NRAS (NRAS proto-onco, GTPase), Felis catus [A0A2I2UNV5]

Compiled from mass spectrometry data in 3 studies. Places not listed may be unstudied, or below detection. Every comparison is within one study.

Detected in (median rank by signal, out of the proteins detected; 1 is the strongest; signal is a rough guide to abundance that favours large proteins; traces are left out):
  oocytes: no. 1100 of 3200 (1 study)
  skeletal muscle: no. 1100 of 2100 (1 study)
  blood serum: no. 1100 of 1600 (1 study)